Title: Sat2 (Thialysine N-epsilon-acetyltransferase) in Mus musculus

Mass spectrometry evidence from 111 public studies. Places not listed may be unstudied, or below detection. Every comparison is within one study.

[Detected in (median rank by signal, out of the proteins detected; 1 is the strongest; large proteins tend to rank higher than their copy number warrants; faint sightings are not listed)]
  subcutaneous adipose tissue: rank 2000 of 8700 (1 study)
  visceral adipose tissue: rank 2400 of 8700 (1 study)
  lens fiber cells: rank 1200 of 2300 (1 study)
  kidney tubules: rank 2100 of 6100 (2 studies, 2000 to 2200)
  cortex: rank 2300 of 6700 (1 study)
  urine: rank 1300 of 2000 (1 study)
  kidney glomerulus: rank 3000 of 8800 (1 study)
  neural retina: rank 2500 of 6200 (2 studies, 2500 to 2600)
  liver: rank 2500 of 5500 (52 studies, middle half 1900 to 3000)
  kidney: rank 2500 of 5500 (16 studies, middle half 2200 to 3000)
  epididymal white adipose tissue: rank 2600 of 5900 (2 studies, 2400 to 2900)
  nucleus pulposus: rank 2400 of 4300 (1 study)
  astrocytes: rank 3200 of 6800 (2 studies, 2600 to 3800)
  lung: rank 3100 of 6300 (3 studies, 2600 to 5500)
  brown adipose tissue: rank 3100 of 6300 (2 studies, 3000 to 3200)
  testis: rank 3200 of 6600 (6 studies, 1000 to 3700)
  thalamus: rank 3700 of 8800 (1 study)
  hepatocytes: rank 3600 of 7700 (2 studies, 3200 to 4000)
  spinal cord stem cell cultures: rank 3800 of 7700 (1 study)
  pancreas: rank 3700 of 7400 (2 studies, 3400 to 4000)
  forebrain: rank 3800 of 7600 (1 study)
  retina: rank 3600 of 6700 (4 studies, 3000 to 3900)
  ovary: rank 3900 of 7900 (1 study)
  cerebellum: rank 3700 of 6900 (1 study)
  thoracic aorta: rank 4100 of 7900 (1 study)
  B16 cells: rank 3600 of 5600 (1 study)
  midbrain: rank 3400 of 5100 (1 study)
  sciatic nerve: rank 4200 of 7000 (3 studies, 3800 to 4800)
  stomach: rank 4600 of 8000 (2 studies, 3800 to 5400)
  brain: rank 4400 of 7200 (10 studies, middle half 3400 to 4700)
  cortical astrocytes: rank 4300 of 6500 (1 study)
  striatum: rank 5200 of 8300 (2 studies, 4300 to 6100)
  colon: rank 6000 of 8800 (1 study)

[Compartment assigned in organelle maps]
  cytoplasm: liver

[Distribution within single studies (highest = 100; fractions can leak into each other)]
  liver 100, kidney 90, brain 53
  liver 100, kidney 98, brain 50

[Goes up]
  4 weeks vs 1 week of age, in brain of C57BL/6J mice: 1.5-fold (n=9)
  Zbed6 knockout vs wild type, in C2C12 mouse myoblast cells: 1.8-fold
  medium from Atg7 knockout adipocytes vs medium from wild type adipocytes, both on high-fat diet, in medium conditioned for 24 h by gonadal white adipose tissue adipocytes from high-fat-diet-fed mice: 3.8-fold (n=4)
  4 weeks vs 1 week of age, in kidney of C57BL/6J mice: 2.3-fold (n=10)
  NPLC0393 vs no NPLC0393, both with CCl4, in liver of male C57BL/6 mice: 1.4-fold (n=3)

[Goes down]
  germline Ucp1 knockout vs wild type, in brown adipose tissue of adult mice: 1.3-fold (n=8)
  high-fat diet vs normal chow diet, in interscapular brown adipose tissue of mice: 1.6-fold (n=4)
  unilateral ureteral obstruction vs sham operation, in kidney of adult mice: 2.6-fold (n=5)
  CCl4 vs olive oil control, in liver of male C57BL/6 mice: 1.6-fold (n=3)
  Pkp2 conditional knockout vs control, in right ventricle of mice: 1.4-fold (n=5)

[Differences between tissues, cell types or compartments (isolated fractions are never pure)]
  kidney vs brain, in Mus musculus: 1.7-fold higher (n=2)
  kidney vs brain, in Mus musculus: 1.9-fold higher (n=2)
  liver vs brain, in Mus musculus: 1.9-fold higher (n=2)
  liver vs brain, in Mus musculus: 2-fold higher (n=2)